frdC (Fumarate reductase subunit C) in Proteus mirabilis [B4EWY5]

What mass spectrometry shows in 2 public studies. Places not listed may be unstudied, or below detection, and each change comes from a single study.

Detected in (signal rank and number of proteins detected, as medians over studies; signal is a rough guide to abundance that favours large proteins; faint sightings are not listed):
- biofilm (Proteus mirabilis with Escherichia coli): rank 1200 of 5300 (1 study)
- biofilm (Proteus mirabilis with Enterococcus faecalis): rank 1100 of 5000 (1 study)
- biofilm (Proteus mirabilis with Escherichia coli with Enterococcus faecalis): rank 1400 of 5700 (1 study)
- cultured cells: rank 1100 of 1700 (1 study)